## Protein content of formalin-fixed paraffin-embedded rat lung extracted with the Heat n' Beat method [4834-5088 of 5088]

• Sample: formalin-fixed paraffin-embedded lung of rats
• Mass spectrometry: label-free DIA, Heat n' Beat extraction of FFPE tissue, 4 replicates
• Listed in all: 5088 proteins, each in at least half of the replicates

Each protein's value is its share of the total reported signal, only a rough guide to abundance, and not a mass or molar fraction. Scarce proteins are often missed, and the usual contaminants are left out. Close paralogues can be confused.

Radial spoke head 3 (Rsph3): 3.1 ppm, found in 2 of 4; inorganic diphosphatase (Ppa2): 3.1 ppm, found in 2 of 4; Normal mucosa of esophagus-specific gene 1 protein (Nmes1): 3 ppm, found in 2 of 4; Gem-associated protein 7 (Gemin7): 3 ppm; Intraflagellar transport 27 (Ift27): 3 ppm; tRNA (adenine(58)-N(1))-methyltransferase non-catalytic subunit TRM6 (Trmt6): 3 ppm, found in 2 of 4; Pleckstrin homology domain interacting protein (Phip): 3 ppm; Chrac1: 3 ppm, found in 2 of 4; E3 ubiquitin-protein ligase listerin (Ltn1): 3 ppm, found in 3 of 4; SHC-transforming protein 1 (Shc1): 3 ppm; Inactive hydroxysteroid dehydrogenase-like protein 1 (Hsdl1): 3 ppm, found in 2 of 4; Protein Smaug homolog 1 (Samd4a): 3 ppm, found in 2 of 4.
Sodium/calcium exchanger 1 (Slc8a1): 3 ppm, found in 2 of 4; Ectonucleotide pyrophosphatase/phosphodiesterase family member 5 (Enpp5): 3 ppm, found in 3 of 4; Atypical kinase COQ8B, mitochondrial (Coq8b): 3 ppm, found in 2 of 4; Mitochondrial import inner membrane translocase subunit Tim21 (Timm21): 3 ppm, found in 3 of 4; Sorting nexin-24 (Snx24): 3 ppm; E3 ubiquitin-protein ligase RNF146 (Rnf146): 2.9 ppm, found in 2 of 4; Bromodomain adjacent to zinc finger domain, 2A (Baz2a): 2.9 ppm, found in 2 of 4; Large ribosomal subunit protein uL3m (Mrpl3): 2.9 ppm, found in 3 of 4; TATA-box binding protein associated factor 15 (Taf15): 2.9 ppm; Amyloid-beta A4 precursor protein-binding family A member 1 (Apba1): 2.9 ppm, found in 2 of 4; Beta-sarcoglycan (Sgcb): 2.9 ppm; Unconventional myosin-X (Myo10): 2.9 ppm.
Intraflagellar transport 20 (Ift20): 2.9 ppm, found in 2 of 4; DDB1- and CUL4-associated factor 6 (Dcaf6): 2.9 ppm, found in 3 of 4; Complex III assembly factor LYRM7 (Lyrm7): 2.9 ppm, found in 3 of 4; Telomeric repeat-binding factor (Terf2): 2.9 ppm; Elongator complex protein 4 (Elp4): 2.9 ppm, found in 2 of 4; Melanoma-associated antigen D1 (Maged1): 2.9 ppm, found in 2 of 4; Tymp: 2.8 ppm, found in 3 of 4; Protein FAM118B (Fam118b): 2.8 ppm; Steroid receptor RNA activator 1 (Sra1): 2.8 ppm; La ribonucleoprotein 1B (Larp1b): 2.8 ppm, found in 3 of 4; NADH dehydrogenase [ubiquinone] 1 alpha subcomplex assembly factor 4 (Ndufaf4): 2.8 ppm; Intracellular hyaluronan-binding protein 4 (Habp4): 2.8 ppm, found in 3 of 4.
UPF3B, regulator of nonsense mediated mRNA decay (Upf3b): 2.8 ppm, found in 3 of 4; Troponin C, slow skeletal and cardiac muscles (Tnnc1): 2.8 ppm, found in 2 of 4; Ubiquitin carboxyl-terminal hydrolase CYLD (Cyld): 2.8 ppm, found in 2 of 4; Glycerophosphocholine phosphodiesterase GPCPD1 (Gpcpd1): 2.8 ppm, found in 2 of 4; PAN2-PAN3 deadenylation complex catalytic subunit PAN2 (Pan2): 2.8 ppm; EH domain binding protein 1 (Ehbp1): 2.8 ppm; 60S ribosomal export protein NMD3 (Nmd3): 2.8 ppm; Beta-Ala-His dipeptidase (Cndp1): 2.8 ppm; Influenza virus NS1A binding protein (Ivns1abp): 2.8 ppm, found in 3 of 4; PNKD metallo-beta-lactamase domain containing (Pnkd): 2.8 ppm; Sphingomyelin phosphodiesterase 4 (Smpd4): 2.8 ppm, found in 3 of 4; ATPase WRNIP1 (Wrnip1): 2.7 ppm.
Probable proline--tRNA ligase, mitochondrial (Pars2): 2.7 ppm, found in 2 of 4; CCAAT/enhancer-binding protein beta (Cebpb): 2.7 ppm; TSC22 domain family, member 2 (Tsc22d2): 2.7 ppm, found in 3 of 4; Non-SMC condensin I complex, subunit G (Ncapg): 2.7 ppm, found in 2 of 4; Ras-related protein Rab-34 (Rab34): 2.7 ppm; Sco1: 2.6 ppm, found in 3 of 4; Holocytochrome c-type synthase (Hccs): 2.6 ppm; Aftiphilin (Aftph): 2.6 ppm, found in 3 of 4; EF-hand domain containing 1 (Efhc1): 2.6 ppm, found in 2 of 4; Inositol monophosphatase 2 (Impa2): 2.6 ppm, found in 3 of 4; Tousled-like kinase 2 (Tlk2): 2.6 ppm; Bile acid-CoA:amino acid N-acyltransferase (Baat): 2.6 ppm, found in 3 of 4.
F-box-like/WD repeat-containing protein TBL1XR1 (Tbl1xr1): 2.6 ppm; DNA topoisomerase (Top3b): 2.6 ppm, found in 2 of 4; Intraflagellar transport protein 56 (Ift56): 2.6 ppm, found in 2 of 4; Syntaxin-17 (Stx17): 2.6 ppm, found in 2 of 4; Mrps11: 2.6 ppm; Nuclear receptor coactivator 2 (Ncoa2): 2.5 ppm, found in 3 of 4; Tumor suppressor candidate 3 (Tusc3): 2.5 ppm, found in 2 of 4; WD repeat and FYVE domain-containing protein 3 (Wdfy3): 2.5 ppm; PHD finger protein 11 (Phf11): 2.5 ppm, found in 2 of 4; Tbc1d1: 2.5 ppm; Scn7a: 2.5 ppm, found in 2 of 4; Zinc finger, MIZ-type containing 2 (Zmiz2): 2.5 ppm, found in 2 of 4.
Granzyme-like protein 2 (Mcpt10): 2.5 ppm, found in 2 of 4; Ras-related protein Rab (Rab38): 2.4 ppm; Alpha-catulin (Ctnnal1): 2.4 ppm; Vesicle-associated membrane protein 4 (Vamp4): 2.4 ppm; Ciliary neurotrophic factor receptor subunit alpha (Cntfr): 2.4 ppm; Calmegin (Clgn): 2.4 ppm, found in 3 of 4; ATP-binding cassette sub-family B member 6 (Abcb6): 2.4 ppm, found in 2 of 4; SUMO specific peptidase 3 (Senp3): 2.4 ppm; Proton-coupled zinc antiporter SLC30A1 (Slc30a1): 2.4 ppm, found in 2 of 4; Solute carrier organic anion transporter family member (Slco4c1): 2.4 ppm, found in 2 of 4; Pre-rRNA-processing protein TSR2 homolog (Tsr2): 2.4 ppm, found in 2 of 4; NADH dehydrogenase [ubiquinone] 1 alpha subcomplex assembly factor 3 (Ndufaf3): 2.3 ppm, found in 2 of 4.
[histone H3]-lysine(4) N-methyltransferase (Setd1a): 2.3 ppm; Golm2: 2.3 ppm; 5-taurinomethyluridine-[tRNA] synthase subunit GTPB3, mitochondrial (Gtpbp3): 2.3 ppm, found in 3 of 4; Clptm1l: 2.3 ppm, found in 2 of 4; Tektin-5 (Tekt5): 2.3 ppm, found in 2 of 4; Retreg1: 2.3 ppm, found in 2 of 4; Scgb3a2: 2.3 ppm; UDP-glucose glycoprotein glucosyltransferase 2 (ENSRNOG00000063112): 2.3 ppm, found in 3 of 4; Large ribosomal subunit protein bL20m (Mrpl20): 2.3 ppm, found in 2 of 4; Protein CUSTOS (Custos): 2.3 ppm; Transcription factor PU.1 (Spi1): 2.3 ppm, found in 3 of 4; Cyclin-dependent kinase 4 (Cdk4): 2.3 ppm.
Tetratricopeptide repeat protein 21B (Ttc21b): 2.3 ppm, found in 3 of 4; Small ribosomal subunit protein mS31 (Mrps31): 2.2 ppm; Solute carrier family 15 member 2 (Slc15a2): 2.2 ppm, found in 2 of 4; Serine racemase (Srr): 2.2 ppm; Methionine-R-sulfoxide reductase B1 (Msrb1): 2.2 ppm, found in 2 of 4; RISC-loading complex subunit TARBP2 (Tarbp2): 2.2 ppm, found in 3 of 4; Bridge-like lipid transfer protein family member 3B (Bltp3b): 2.2 ppm, found in 2 of 4; Vitamin K epoxide reductase complex subunit 1-like protein 1 (Vkorc1l1): 2.2 ppm, found in 3 of 4; PHD finger protein 14 (Phf14): 2.2 ppm; Glycine N-methyltransferase (Gnmt): 2.2 ppm, found in 3 of 4; Prpf18: 2.2 ppm; Mediator of RNA polymerase II transcription subunit 22 (Med22): 2.1 ppm, found in 2 of 4.
Armadillo-like helical domain containing 3 (Armh3): 2.1 ppm, found in 2 of 4; mRNA m(6)A methyltransferase (Mettl3): 2.1 ppm, found in 3 of 4; Polypyrimidine tract-binding protein 2 (Ptbp2): 2.1 ppm, found in 2 of 4; Rho GTPase-activating protein 35 (Arhgap35): 2.1 ppm, found in 3 of 4; Probable ATP-dependent RNA helicase DHX40 (Dhx40): 2 ppm, found in 3 of 4; Ribosome assembly factor mrt4 (Mrto4): 2 ppm, found in 2 of 4; Zinc finger, matrin type 2 (Zmat2): 2 ppm; Protein O-glucosyltransferase 1 (Poglut1): 2 ppm; NADPH-dependent 3-demethoxyubiquinone 3-hydroxylase, mitochondrial (Coq7): 2 ppm; Tetratricopeptide repeat domain 21A (Ttc21a): 2 ppm; Tmem160: 2 ppm, found in 2 of 4; Bromodomain containing 7 (Brd7): 2 ppm, found in 2 of 4.
L-aminoadipate-semialdehyde dehydrogenase-phosphopantetheinyl transferase (Aasdhppt): 2 ppm; H/ACA ribonucleoprotein complex non-core subunit NAF1 (Naf1): 2 ppm, found in 3 of 4; WAP four-disulfide core domain protein 2 (Wfdc2): 1.9 ppm, found in 2 of 4; Heat shock protein beta-2 (Hspb2): 1.9 ppm, found in 2 of 4; COUP transcription factor 2 (Nr2f2): 1.9 ppm; Leupaxin (Lpxn): 1.9 ppm, found in 3 of 4; ADP-ribosylation factor-like protein 6 (Arl6): 1.9 ppm, found in 3 of 4; Cytochrome P450, family 4, subfamily f, polypeptide 39 (Cyp4f17): 1.9 ppm, found in 3 of 4; Tetratricopeptide repeat protein 39B (Ttc39b): 1.8 ppm, found in 2 of 4; Calcium-activated neutral proteinase 11 (Capn11): 1.8 ppm, found in 2 of 4; F-box protein 21 (Fbxo21): 1.8 ppm, found in 2 of 4; Cytochrome c oxidase subunit 6A1, mitochondrial (Cox6a1): 1.8 ppm.
Attractin (Atrn): 1.8 ppm, found in 2 of 4; CDK5 regulatory subunit-associated protein 2 (Cdk5rap2): 1.8 ppm, found in 3 of 4; 3-oxoacyl-[acyl-carrier-protein] reductase (Cbr4): 1.8 ppm, found in 2 of 4; Coilin (Coil): 1.8 ppm, found in 2 of 4; Small ribosomal subunit protein uS15m (Mrps15): 1.8 ppm, found in 3 of 4; Glutamyl-tRNA(Gln) amidotransferase subunit A, mitochondrial (Qrsl1): 1.7 ppm, found in 2 of 4; Katanin p80 WD40 repeat-containing subunit B1 (Katnb1): 1.7 ppm, found in 3 of 4; General transcription factor IIIC subunit 4 (Gtf3c4): 1.7 ppm, found in 2 of 4; CCR4-NOT transcription complex subunit 4 (Cnot4): 1.7 ppm, found in 2 of 4; Acyl-CoA-binding domain-containing protein 4 (Acbd4): 1.7 ppm, found in 2 of 4; Nonsense-mediated mRNA decay factor SMG9 (Smg9): 1.7 ppm, found in 2 of 4; SPRY domain-containing protein 7 (Spryd7): 1.7 ppm.
Autophagy-related protein 101 (Atg101): 1.7 ppm; Mitochondrial pyruvate carrier 2 (Mpc2): 1.7 ppm, found in 2 of 4; Atxn7l3b: 1.7 ppm, found in 2 of 4; Cyclin Y-like 1 (Ccnyl1): 1.7 ppm, found in 2 of 4; TPD52 like 1 (Tpd52l1): 1.7 ppm, found in 2 of 4; Neuron navigator 2 (Nav2): 1.6 ppm, found in 2 of 4; Spindle and centriole-associated protein 1 (Spice1): 1.6 ppm, found in 2 of 4; DNA-directed RNA polymerases I and III subunit RPAC2 (Polr1d): 1.6 ppm, found in 2 of 4; Nmnat3: 1.6 ppm, found in 2 of 4; Obscurin-like protein 1 (Obsl1): 1.6 ppm, found in 2 of 4; NCK interacting protein with SH3 domain (Nckipsd): 1.6 ppm, found in 2 of 4; Perilipin-1 (Plin1): 1.6 ppm, found in 2 of 4.
DOP1 leucine zipper like protein B (Dop1b): 1.6 ppm; Myotubularin (Mtm1): 1.6 ppm; Centriolin (Cntrl): 1.6 ppm, found in 2 of 4; ubiquitinyl hydrolase 1 (Otub2): 1.5 ppm, found in 2 of 4; Quinone oxidoreductase-like protein 2 (B0BNC9): 1.5 ppm, found in 2 of 4; RNA polymerase II-associated protein 1 (Rpap1): 1.5 ppm, found in 3 of 4; Zyg-11 family member B, cell cycle regulator (Zyg11b): 1.5 ppm, found in 3 of 4; Derlin (Derl1): 1.5 ppm, found in 2 of 4; RB1-inducible coiled-coil protein 1 (Rb1cc1): 1.5 ppm; Inositol hexakisphosphate kinase 1 (Ip6k1): 1.5 ppm, found in 3 of 4; Replication factor C subunit 4 (Rfc4): 1.5 ppm, found in 2 of 4; E3 ubiquitin-protein ligase HERC2 (Herc2): 1.5 ppm.
m-AAA protease-interacting protein 1, mitochondrial (Maip1): 1.5 ppm, found in 2 of 4; Suppressor of cancer cell invasion (Scai): 1.5 ppm, found in 3 of 4; Zinc finger protein 385A (Zfp385a): 1.5 ppm; Probable gluconokinase (Idnk): 1.4 ppm, found in 3 of 4; Large ribosomal subunit protein bL17m (Mrpl17): 1.4 ppm, found in 2 of 4; Villin-like (Vill): 1.4 ppm, found in 2 of 4; SS nuclear autoantigen 1 (Ssna1): 1.4 ppm, found in 2 of 4; Protein-lysine N-trimethyltransferase SMYD5 (Smyd5): 1.4 ppm; Uckl1: 1.4 ppm, found in 2 of 4; Sodium/glucose cotransporter 1 (Slc5a1): 1.4 ppm, found in 2 of 4; Regulation of nuclear pre-mRNA domain-containing protein 1A (Rprd1a): 1.4 ppm, found in 2 of 4; VPS37B subunit of ESCRT-I (Vps37b): 1.4 ppm, found in 3 of 4.
NEDD1 gamma-tubulin ring complex targeting factor (Nedd1): 1.4 ppm, found in 2 of 4; Solute carrier family 2, facilitated glucose transporter member 1 (Slc2a1): 1.4 ppm, found in 2 of 4; Cep41: 1.4 ppm, found in 2 of 4; CTD small phosphatase like 2 (Ctdspl2): 1.4 ppm; Putative pre-mRNA-splicing factor ATP-dependent RNA helicase DHX32 (Dhx32): 1.3 ppm; Cilia- and flagella-associated protein 91 (Cfap91): 1.3 ppm, found in 2 of 4; Vesicle transport protein (Sft2d3): 1.3 ppm, found in 2 of 4; Broad substrate specificity ATP-binding cassette transporter ABCG2 (Abcg2): 1.3 ppm, found in 3 of 4; Zinc fingers and homeoboxes protein 3 (Zhx3): 1.3 ppm, found in 2 of 4; Taf8: 1.3 ppm, found in 3 of 4; Syce2: 1.2 ppm, found in 2 of 4; Outer dynein arm-docking complex subunit 4 (Odad4): 1.2 ppm, found in 2 of 4.
DENN domain containing 1A (Dennd1a): 1.2 ppm, found in 3 of 4; SH2B adapter protein 1 (Sh2b1): 1.2 ppm, found in 2 of 4; Cyclin-dependent kinase 12 (Cdk12): 1.2 ppm, found in 2 of 4; Ubtd2: 1.2 ppm; Gem-associated protein 5 (Gemin5): 1.1 ppm, found in 2 of 4; Thymidylate synthase (Tyms): 1.1 ppm, found in 2 of 4; Ift88: 1.1 ppm, found in 2 of 4; Arfaptin-2 (Arfip2): 1.1 ppm, found in 2 of 4; Ribosomal oxygenase 1 (Riox1): 1.1 ppm, found in 3 of 4; Intraflagellar transport protein 25 homolog (Ift25): 1.1 ppm, found in 2 of 4; Small ribosomal subunit protein mS40 (Mrps18b): 1.1 ppm, found in 2 of 4; Transmembrane protein 87A (Tmem87a): 1.1 ppm, found in 2 of 4.
Bromodomain PHD finger transcription factor (Bptf): 1.1 ppm, found in 2 of 4; Protein kish (Tmem167a): 1.1 ppm, found in 2 of 4; DNA replication complex GINS protein PSF3 (Gins3): 1.1 ppm, found in 2 of 4; Cytoplasmic polyadenylation element binding protein 3 (Cpeb3): 1 ppm, found in 2 of 4; Lysine-specific demethylase (Kdm3b): 1 ppm, found in 2 of 4; Serine dehydratase-like (Sdsl): 1 ppm, found in 2 of 4; GPI ethanolamine phosphate transferase 1 (Pign): 0.99 ppm, found in 2 of 4; Chromodomain Y-like protein (Cdyl): 0.98 ppm, found in 2 of 4; DNA methyltransferase 1-associated protein 1 (Dmap1): 0.97 ppm, found in 2 of 4; Pex11b: 0.97 ppm, found in 2 of 4; Histone-lysine N-methyltransferase 2D (Kmt2d): 0.96 ppm, found in 2 of 4; Family with sequence similarity 241 member A (Fam241a): 0.93 ppm, found in 2 of 4.
Valine--tRNA ligase, mitochondrial (Vars2): 0.87 ppm; NADH dehydrogenase [ubiquinone] iron-sulfur protein 5 (Ndufs5): 0.87 ppm, found in 2 of 4; DNA polymerase delta subunit 3 (Pold3): 0.85 ppm, found in 2 of 4; Cullin-7 (Cul7): 0.84 ppm; Putative monooxygenase p33MONOX (P33monox): 0.84 ppm, found in 2 of 4; SH3 domain containing 21 (Sh3d21): 0.82 ppm; Copine-7 (Cpne7): 0.81 ppm, found in 2 of 4; Tumor suppressor candidate 1 (Tusc1): 0.8 ppm, found in 2 of 4; Succinate dehydrogenase assembly factor 1, mitochondrial (Sdhaf1): 0.8 ppm, found in 2 of 4; Mrpl27: 0.76 ppm, found in 2 of 4; Senataxin (Setx): 0.76 ppm, found in 2 of 4; Mitochondrial potassium channel (Ccdc51): 0.74 ppm, found in 2 of 4.
Protein YIF1 (Yif1a): 0.74 ppm, found in 2 of 4; X-ray repair cross-complementing protein 5 (Xrcc5): 0.73 ppm, found in 2 of 4; Sodium/potassium-transporting ATPase subunit alpha (Atp4a): 0.73 ppm, found in 2 of 4; RPTOR independent companion of MTOR, complex 2 (Rictor): 0.72 ppm, found in 3 of 4; DALR anticodon-binding domain-containing protein 3 (Dalrd3): 0.72 ppm, found in 2 of 4; Stat4: 0.71 ppm, found in 2 of 4; DDB1- and CUL4-associated factor 5 (Dcaf5): 0.7 ppm, found in 3 of 4; Zinc finger protein 318 (Zfp318): 0.7 ppm, found in 2 of 4; AFG2 AAA ATPase homolog A (Afg2a): 0.66 ppm, found in 2 of 4; Pseudouridine-5'-phosphatase (Pudp): 0.66 ppm, found in 2 of 4; IQ domain-containing protein E (Iqce): 0.65 ppm, found in 2 of 4; Adenylate cyclase type 6 (Adcy6): 0.65 ppm, found in 3 of 4.
Hook microtubule-tethering protein 2 (Hook2): 0.56 ppm, found in 2 of 4; Protein phosphatase 4, regulatory subunit 3B (Ppp4r3b): 0.54 ppm, found in 3 of 4; Netrin-1 (Ntn1): 0.52 ppm, found in 2 of 4; Host cell factor 2 (Hcfc2): 0.5 ppm, found in 2 of 4; Cilia and flagella associated protein 70 (Cfap70): 0.5 ppm, found in 2 of 4; RNA pseudouridine synthase domain containing 2 (Rpusd2): 0.48 ppm, found in 2 of 4; Dystrobrevin beta (Dtnb): 0.47 ppm, found in 2 of 4; R3H domain and coiled-coil containing 1 (R3hcc1): 0.42 ppm, found in 2 of 4; Autophagy related 2A (Atg2a): 0.42 ppm, found in 2 of 4; Proton-activated chloride channel (Pacc1): 0.38 ppm, found in 2 of 4; Coiled-coil domain-containing protein 181 (Ccdc181): 0.33 ppm, found in 2 of 4; SZT2 subunit of KICSTOR complex (Szt2): 0.32 ppm, found in 2 of 4.
Growth arrest-specific protein 7 (Gas7): 0.3 ppm, found in 2 of 4; DNA repair endonuclease XPF (Ercc4): 0.24 ppm, found in 2 of 4; Dynein axonemal assembly factor 9 (Dnaaf9): 0.16 ppm, found in 2 of 4.